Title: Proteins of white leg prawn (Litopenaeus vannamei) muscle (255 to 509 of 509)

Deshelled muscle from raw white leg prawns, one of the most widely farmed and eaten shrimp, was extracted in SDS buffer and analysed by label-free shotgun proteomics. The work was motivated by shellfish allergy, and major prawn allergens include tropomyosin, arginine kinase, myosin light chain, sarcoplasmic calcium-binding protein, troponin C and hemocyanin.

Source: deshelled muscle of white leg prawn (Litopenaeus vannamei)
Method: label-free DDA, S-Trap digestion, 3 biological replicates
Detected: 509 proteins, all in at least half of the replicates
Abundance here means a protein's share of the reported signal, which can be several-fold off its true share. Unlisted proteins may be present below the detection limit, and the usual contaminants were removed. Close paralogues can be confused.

C7M84_018870 (Spectrin alpha chain): 68 ppm; C7M84_015495 (Actin 1): 67 ppm, found in 2 of 3; C7M84_012576 (phosphorylase kinase): 67 ppm; C7M84_007641 (Putative neurofilament heavy polypeptide): 65 ppm; A0A3R7QAI3 (Small ribosomal subunit protein uS15): 64 ppm; C7M84_011383 (Melanization interactin protein): 63 ppm; C7M84_000084 (Large ribosomal subunit protein uL11): 63 ppm; C7M84_020590 (Large ribosomal subunit protein eL6): 63 ppm; C7M84_019197 (Transcription factor BTF3): 63 ppm; C7M84_021452 (Mitochondrial cytochrome c oxidase subunit Vb): 63 ppm; C7M84_008512 (phospholipase D): 62 ppm; C7M84_016131 (Putative titin isoform X4): 62 ppm; C7M84_023455 (NAD(P) transhydrogenase, mitochondrial): 61 ppm; C7M84_006818 (Fibril-forming collagen alpha chain-like): 61 ppm; C7M84_010897 (Aspartate aminotransferase): 61 ppm; C7M84_015318 (Elongation factor 1-delta protein): 61 ppm; C7M84_007646 (Laminin subunit beta-1): 60 ppm; C7M84_013113 (Small ribosomal subunit protein eS17): 60 ppm; C7M84_008934 (Large ribosomal subunit protein eL20): 60 ppm; ATP3 (ATP synthase subunit gamma): 60 ppm; C7M84_006132 (Trehalose-6-phosphate synthase): 60 ppm; C7M84_013527 (Phosphorylase b kinase regulatory subunit): 59 ppm; C7M84_020412 (Nascent polypeptide-associated complex alpha): 58 ppm; C7M84_006569 (Inorganic pyrophosphatase): 57 ppm; C7M84_018666 (Calreticulin): 57 ppm; C7M84_002614 (Rab GDP dissociation inhibitor): 56 ppm; C7M84_004942 (Protein msta, isoform A): 56 ppm; C7M84_023744 (Small ribosomal subunit protein uS7 domain-containing protein): 56 ppm.
C7M84_021317 (Nidogen-2): 55 ppm; C7M84_008105 (Small ribosomal subunit protein uS10): 55 ppm, found in 2 of 3; C7M84_019866 (Heat shock protein 21): 54 ppm; C7M84_011254 (Beta-1,3-glucan-binding protein): 54 ppm; C7M84_006014 (Paramyosin): 53 ppm, found in 2 of 3; A7YIH6 (Clottable protein): 53 ppm, found in 2 of 3; C7M84_007223 (Large ribosomal subunit protein eL21): 52 ppm; UbcH5b (E2 ubiquitin-conjugating enzyme): 52 ppm; C7M84_003823 (Protein-L-isoaspartate(D-aspartate) O-methyltransferase): 52 ppm; C7M84_005615 (Receptor-type tyrosine-protein phosphatase kappa): 51 ppm; C7M84_012695 (40S ribosomal protein S25): 51 ppm, found in 2 of 3; C7M84_009419 (Mitochondrial ATP synthase F chain): 51 ppm; C7M84_021515 (glutathione transferase): 51 ppm, found in 2 of 3; A0A059TFW7 (Hemocyanin subunit L2): 50 ppm, found in 2 of 3; C7M84_015761 (phospholipase D): 50 ppm; C7M84_013209 (Large ribosomal subunit protein P1): 49 ppm; C7M84_013801 (Putative obg-like ATPase 1 isoform X5): 49 ppm; C7M84_012915 (40S ribosomal protein S7): 48 ppm; C7M84_023832 (S-(hydroxymethyl)glutathione dehydrogenase): 48 ppm; C7M84_003730 (Crustacean calcium-binding protein 23): 48 ppm; C7M84_018829 (F-actin-capping protein subunit alpha): 48 ppm; C7M84_005443 (Glyoxylate reductase/hydroxypyruvate reductase): 47 ppm; C7M84_016261 (T-complex protein 1 subunit delta): 47 ppm; C7M84_018665 (Ribosomal protein): 47 ppm; C7M84_007425 (60S ribosomal protein L13): 47 ppm; C7M84_016673 (Large ribosomal subunit protein eL18): 47 ppm; C7M84_024728 (Spectrin beta chain): 47 ppm; C7M84_022108 (E1 ubiquitin-activating enzyme): 47 ppm.
C7M84_015694 (Large ribosomal subunit protein uL15): 46 ppm, found in 2 of 3; ribos-1 (Ribosome like protein): 46 ppm, found in 2 of 3; C7M84_021500 (Ribosomal protein S19): 45 ppm; C7M84_022855 (Protein disulfide-isomerase): 45 ppm; C7M84_014858 (GMP reductase): 45 ppm; C7M84_001800 (Glycogen [starch] synthase): 44 ppm; C7M84_025357 (Putative mediator of RNA polymerase II transcription subunit 26): 44 ppm; C7M84_005268 (Putative basement membrane-specific heparan sulfate proteoglycan core protein isoform X11): 43 ppm; C7M84_006588 (Paramyosin): 43 ppm; C7M84_001369 (Golgin subfamily A member 4): 43 ppm; C7M84_007144 (UBC core domain-containing protein): 43 ppm; C7M84_011963 (Putative laminin A chain): 43 ppm; C7M84_013055 (Bip): 42 ppm; C7M84_015669 (Calpain M): 42 ppm; C7M84_003491 (G protein beta 1 subunit): 41 ppm; C7M84_021126 (Isochorismatase domain-containing protein 1): 41 ppm; A0A6G7BMS6 (Cold shock Y-box protein): 41 ppm; C7M84_007448 (Activation factor subunit spp27): 41 ppm; C7M84_014802 (10-formyltetrahydrofolate dehydrogenase): 40 ppm; C7M84_005140 (Ribosomal protein L19): 40 ppm; C7M84_008479 (Uncharacterized protein): 40 ppm; C7M84_001963 (60S ribosomal protein L36): 40 ppm; C7M84_018530 (T-complex protein 1 subunit beta): 39 ppm; C7M84_002812 (T-complex protein 1 subunit zeta): 39 ppm; C7M84_019519 (Large ribosomal subunit protein eL22): 39 ppm; C7M84_016116 (Myosin heavy chain kinase D): 38 ppm; Arf1 (ADP-ribosylation factor): 38 ppm; C7M84_021681 (Ubiquitin carboxyl-terminal hydrolase): 37 ppm.
C7M84_024918 (Ribosome maturation protein SBDS): 37 ppm; C7M84_020559 (Small ribosomal subunit protein uS13): 37 ppm; C7M84_012077 (Ig-like domain-containing protein): 37 ppm; M1F1J5 (Cytosolic prostaglandin E synthase): 37 ppm, found in 2 of 3; IF1 (ATP synthase F1 subunit epsilon): 36 ppm; C7M84_021591 (Cytochrome c oxidase subunit 4): 36 ppm; C7M84_019475 (Crustacyanin subunit A): 36 ppm; C7M84_019779 (Cytochrome c): 36 ppm, found in 2 of 3; C7M84_017239 (Putative histone H1.0-B-like): 36 ppm; C7M84_003308 (EH domain-containing protein 1): 35 ppm, found in 2 of 3; P51545 (Arginine kinase): 35 ppm; C7M84_002070 (Potassium channel): 35 ppm; C7M84_009233 (Large ribosomal subunit protein eL34): 35 ppm; C7M84_019198 (Uncharacterized protein): 35 ppm, found in 2 of 3; C7M84_009445 (Small ribosomal subunit protein uS17): 35 ppm; C7M84_009443 (protein-glutamine gamma-glutamyltransferase): 34 ppm; C7M84_007616 (Ubiquitin-conjugating enzyme E2): 34 ppm; C7M84_006669 (Mitochondrial-processing peptidase subunit beta): 34 ppm; C7M84_012048 (Laminin subunit gamma-1): 34 ppm; C7M84_016267 (Hemolymph clottable protein): 34 ppm; C7M84_002019 (Thrombospondin-like N-terminal domain-containing protein): 33 ppm, found in 2 of 3; C7M84_025109 (SET and MYND domain-containing protein 4): 33 ppm; COII (Cytochrome c oxidase subunit 2): 33 ppm; C7M84_023228 (F-actin-capping protein subunit beta): 33 ppm; C7M84_009136 (aconitate hydratase): 33 ppm; C7M84_008333 (Neuroblast differentiation-associated protein AHNAK): 33 ppm; C7M84_016797 (Proteasome subunit alpha type): 32 ppm; A0A1B2JLV2 (L-dopachrome isomerase): 32 ppm, found in 2 of 3.
C7M84_019459 (Crustacyanin subunit C): 32 ppm; ran (GTP-binding nuclear protein): 31 ppm; C7M84_005747 (small monomeric GTPase): 31 ppm; C7M84_017128 (Talin-1): 31 ppm; C7M84_003874 (Large ribosomal subunit protein uL14): 30 ppm, found in 2 of 3; C7M84_012084 (thioredoxin-dependent peroxiredoxin): 29 ppm; C7M84_007554 (Phosphoinositide phospholipase C): 29 ppm; Rho (Rho): 28 ppm; C7M84_016767 (Protein phosphatase PP2A regulatory subunit A): 28 ppm; C7M84_011268 (Nucleosome assembly protein 1-like 4): 28 ppm; C7M84_014235 (Putative myoferlin-like isoform X18): 28 ppm; C7M84_008570 (Hydroxyacyl-coenzyme A dehydrogenase, mitochondrial): 28 ppm; C7M84_004987 (T-complex protein 1 subunit gamma): 27 ppm; C7M84_020785 (SHSP domain-containing protein): 27 ppm; C7M84_010973 (Lamin Dm0): 27 ppm; A0A0S1S9S6 (Ubiquitin carboxyl-terminal hydrolase): 26 ppm; C7M84_022329 (Elongin-C): 25 ppm; C7M84_008091 (Staphylococcal nuclease domain-containing protein 1): 25 ppm; C7M84_005909 (Ribosomal protein L7): 25 ppm; C7M84_022004 (Large ribosomal subunit protein eL33): 25 ppm, found in 2 of 3; C7M84_020046 (Tubulin alpha chain): 25 ppm, found in 2 of 3; C7M84_022543 (Phosducin domain-containing protein): 24 ppm; C7M84_018999 (Dual specificity protein phosphatase): 24 ppm; C7M84_008406 (Phosphorylase b kinase regulatory subunit): 24 ppm; C7M84_015219 (protein-tyrosine-phosphatase): 24 ppm; C7M84_022082 (Calpain B): 24 ppm; C7M84_001370 (Uncharacterized protein): 24 ppm, found in 2 of 3; C7M84_003325 (Calcineurin subunit B): 24 ppm.
A0PJ15 (Program cell death 5-like): 23 ppm, found in 2 of 3; C7M84_022711 (Small ribosomal subunit protein uS12): 23 ppm, found in 2 of 3; A0A3R7SP85 (Fast-type skeletal muscle actin 5): 23 ppm, found in 2 of 3; C7M84_023241 (Neurofilament heavy polypeptide): 23 ppm; C7M84_017395 (Small ribosomal subunit protein uS4): 23 ppm; C7M84_018283 (TATA-binding protein interacting (TIP20) domain-containing protein): 23 ppm; A0A6G7BMW8 (Probable prefoldin subunit 6): 22 ppm; C7M84_010116 (Putative connectin-like): 22 ppm; C7M84_005505 (Large ribosomal subunit protein uL22): 22 ppm; C7M84_005123 (Cdc42 homolog): 22 ppm; C7M84_014513 (Protein unc-45 homolog B): 22 ppm; C7M84_023821 (Peptidyl-prolyl cis-trans isomerase): 22 ppm; C7M84_006418 (Endoplasmic reticulum transmembrane protein): 22 ppm, found in 2 of 3; C7M84_004192 (Large ribosomal subunit protein uL29): 21 ppm; C7M84_013705 (Myosin heavy chain type b): 21 ppm; C7M84_015865 (Junctophilin-2): 21 ppm, found in 2 of 3; sirt1 (NAD-dependent protein deacetylase): 21 ppm; C7M84_000113 (Histone H1): 21 ppm; C7M84_009155 (Putative CD81 protein): 20 ppm; C7M84_024263 (Phosphoglycolate phosphatase): 20 ppm, found in 2 of 3; C7M84_005801 (Putative cytochrome b-c1 complex subunit 2, mitochondrial): 19 ppm; C7M84_000500 (Succinate--CoA ligase): 19 ppm; C7M84_016121 (Protein hu-li tai shao): 19 ppm, found in 2 of 3; C7M84_000297 (TAR DNA-binding protein 43): 19 ppm; C7M84_016727 (RRM domain-containing protein): 19 ppm; C7M84_015830 (Myosin heavy chain type 1): 19 ppm, found in 2 of 3; C7M84_020511 (Putative glutamyl-tRNA synthetase, cytoplasmic): 19 ppm; C7M84_008582 (Proteasome subunit alpha type): 19 ppm.
C7M84_012509 (Sodium-calcium exchanger 1 isoform 1): 19 ppm; C7M84_017621 (Putative proliferation-associated protein 2G4): 18 ppm; C7M84_002199 (Heat shock protein): 18 ppm, found in 2 of 3; Sxl (Protein alan shepard): 17 ppm; C7M84_018601 (Methyl-accepting transducer domain-containing protein): 17 ppm; A0A3R7LQ50 (14-3-3 protein epsilon): 17 ppm, found in 2 of 3; C7M84_024906 (Myosin heavy chain type 1): 17 ppm, found in 2 of 3; A0A3R7PDX7 (thioredoxin-dependent peroxiredoxin): 17 ppm; C7M84_020534 (acetyl-CoA C-acetyltransferase): 17 ppm, found in 2 of 3; C7M84_022126 (non-specific serine/threonine protein kinase): 16 ppm; C7M84_003947 (Small ribosomal subunit protein eS6): 16 ppm, found in 2 of 3; C7M84_009137 (T-complex protein 1 subunit theta): 16 ppm, found in 2 of 3; C7M84_015080 (Putative alpha-aminoadipic semialdehyde synthase, mitochondrial isoform X1): 16 ppm; C7M84_006537 (Putative fatty aldehyde dehydrogenase-like): 16 ppm; C7M84_000193 (ES1-like protein, mitochondrial): 15 ppm; C7M84_012582 (Actin 1): 15 ppm; C7M84_019425 (Thioredoxin): 15 ppm, found in 2 of 3; C7M84_009298 (F-ATPase delta subunit): 15 ppm, found in 2 of 3; C7M84_014845 (Rho GDP-dissociation inhibitor 3): 15 ppm, found in 2 of 3; C7M84_022967 (Reticulocalbin-3): 15 ppm; rab7 (Rab7): 15 ppm; C7M84_009489 (Proteasome subunit alpha type): 14 ppm, found in 2 of 3; C7M84_002158 (S-formylglutathione hydrolase): 14 ppm, found in 2 of 3; C7M84_015215 (Putative malignant T-cell-amplified sequence 1-like): 14 ppm; C7M84_008469 (Protein phosphatase 1B): 14 ppm; C7M84_008603 (RRM domain-containing protein): 13 ppm, found in 2 of 3; C7M84_008446 (Nucleoplasmin isoform 1-like protein): 13 ppm, found in 2 of 3; C7M84_002270 (Mitochondrial 2-oxoglutarate/malate carrier protein): 13 ppm.
C7M84_016480 (Putative heterogeneous nuclear ribonucleoprotein H2 isoform X2): 13 ppm; C7M84_010250 (Proteasome subunit beta): 13 ppm; C7M84_002017 (small monomeric GTPase): 12 ppm, found in 2 of 3; C7M84_009761 (Malic enzyme): 12 ppm; C7M84_019277 (Peptidase M3A/M3B catalytic domain-containing protein): 12 ppm; C7M84_006598 (JHE-like carboxylesterase 1): 12 ppm, found in 2 of 3; C7M84_019022 (Putative zinc transporter 1): 12 ppm, found in 2 of 3; C7M84_005178 (aldehyde dehydrogenase (NAD(+))): 12 ppm, found in 2 of 3; C7M84_024577 (Multifunctional fusion protein): 11 ppm; GDH (glutamate dehydrogenase): 11 ppm, found in 2 of 3; C7M84_014210 (Putative cytosolic non-specific dipeptidase): 11 ppm; C7M84_024797 (Heat shock protein 21): 11 ppm, found in 2 of 3; C7M84_008395 (Ras suppressor protein 1): 11 ppm; C7M84_022086 (Trifunctional enzyme subunit beta, mitochondrial): 11 ppm, found in 2 of 3; C7M84_016573 (Moesin/ezrin/radixin homolog 1): 10 ppm; C7M84_006548 (Prostaglandin reductase 1): 10 ppm; C7M84_016367 (NADH-ubiquinone oxidoreductase 75 kDa subunit, mitochondrial): 10 ppm, found in 2 of 3; C7M84_000403 (Defective in cullin neddylation protein): 10 ppm; C7M84_014580 (Pyruvate dehydrogenase E1 component subunit beta): 9.8 ppm, found in 2 of 3; C7M84_003266 (Trichohyalin): 9.8 ppm; C7M84_022265 (Uncharacterized protein): 9.8 ppm, found in 2 of 3; C7M84_004437 (Trifunctional enzyme subunit alpha, mitochondrial): 9.6 ppm, found in 2 of 3; C7M84_021821 (Putative calcium-binding mitochondrial carrier protein Aralar1 isoform X2): 9.5 ppm; C7M84_016865 (protein-synthesizing GTPase): 9.4 ppm, found in 2 of 3; C7M84_013888 (ATP synthase subunit beta): 9.4 ppm; C7M84_013298 (dihydropyrimidinase): 9.3 ppm; C7M84_017562 (Developmentally-regulated GTP-binding protein 1): 8.8 ppm; C7M84_010814 (3-ketoacyl-CoA thiolase, mitochondrial): 8.3 ppm, found in 2 of 3.
C7M84_006321 (Putative myosin light chain kinase): 8.2 ppm; C7M84_011739 (Putative cAMP-dependent protein kinase type I regulatory subunit isoform X2): 8.2 ppm, found in 2 of 3; C7M84_023390 (Importin subunit alpha): 8.1 ppm; C7M84_004776 (Putative glutamate-gated chloride channel isoform X4): 7.9 ppm, found in 2 of 3; C7M84_003377 (Ribosomal protein L15): 7.9 ppm, found in 2 of 3; C7M84_005433 (Prefoldin subunit): 7.8 ppm, found in 2 of 3; C7M84_022357 (Flightless-I): 7.7 ppm; C7M84_021806 (Ras-related protein Rab-2A): 7.5 ppm, found in 2 of 3; C7M84_005496 (Pyruvate dehydrogenase E1 component subunit alpha): 7.4 ppm, found in 2 of 3; C7M84_010117 (Voltage-gated calcium channel beta subunit transcript variant 6): 7.1 ppm, found in 2 of 3; C7M84_009144 (Electron transfer flavoprotein subunit alpha): 6.7 ppm; C7M84_015751 (Adenylosuccinate synthetase): 6.4 ppm, found in 2 of 3; C7M84_004460 (Dihydropteridine reductase): 6.2 ppm; C7M84_001869 (Angiopoietin-related protein 1): 6.1 ppm, found in 2 of 3; C7M84_002340 (Putative ATP-binding cassette sub-family E member 1): 5.8 ppm, found in 2 of 3; C7M84_020886 (Ribose-phosphate pyrophosphokinase 2): 5.6 ppm, found in 2 of 3; C7M84_008181 (Calpain T): 5.6 ppm, found in 2 of 3; C7M84_016270 (Clottable protein): 5.6 ppm, found in 2 of 3; C7M84_022423 (Putative prefoldin subunit 1): 4.8 ppm, found in 2 of 3; C7M84_018645 (Eukaryotic translation initiation factor 4 gamma 3): 4.6 ppm; C7M84_016871 (ATP citrate synthase): 4.5 ppm; C7M84_003956 (26S proteasome non-ATPase regulatory subunit 1): 4.4 ppm, found in 2 of 3; C7M84_001364 (UMP-CMP kinase): 4 ppm, found in 2 of 3; C7M84_013451 (Twinfilin): 3.9 ppm, found in 2 of 3; C7M84_001011 (Threonine dehydrogenase): 3.3 ppm, found in 2 of 3; C7M84_023348 (Protein UBASH3A homolog): 3.2 ppm, found in 2 of 3; AIF (Apoptosis-inducing factor): 2.9 ppm, found in 2 of 3; C7M84_004505 (Putative programmed cell death protein 6 isoform X2): 2.8 ppm, found in 2 of 3.
C7M84_015236 (Retinol dehydrogenase 11): 2.5 ppm, found in 2 of 3; C7M84_005610 (RNA transcription, translation and transport factor protein): 2.2 ppm, found in 2 of 3; C7M84_020770 (Clathrin heavy chain): 1.8 ppm, found in 2 of 3.